Tricarboxylic acid cycle metabolites in urine of Dahl salt-sensitive rats

Urine was collected from 13-week-old Dahl salt-sensitive rats, an inbred model of salt-sensitive hypertension. These animals are the transgene-negative littermates of rats engineered to overexpress fumarase, the TCA cycle enzyme that converts fumarate to malate. The rats were kept on a 0.4% NaCl diet or switched to 4% NaCl for 7 days, and the two diets are pooled here. A targeted panel of organic acids from the TCA cycle and related pathways was quantified.

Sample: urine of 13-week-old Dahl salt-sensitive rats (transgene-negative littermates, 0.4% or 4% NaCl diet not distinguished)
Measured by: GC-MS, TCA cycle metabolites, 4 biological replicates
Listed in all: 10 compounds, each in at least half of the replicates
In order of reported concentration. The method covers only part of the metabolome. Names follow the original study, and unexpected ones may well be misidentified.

Citric acid
2-Oxoglutaric acid
Isocitric acid
cis-Aconitic acid
Succinic acid
Malic acid
Lactic acid
2-Hydroxyglutaric acid
Fumaric acid
Oxaloacetic acid

Citrate is the leading urinary metabolite in the panel, followed by 2-oxoglutarate, isocitrate and cis-aconitate. Urinary citrate excretion depends strongly on proximal tubule reabsorption and on acid-base status. Oxaloacetate is chemically unstable, so its very low level may partly reflect breakdown during handling.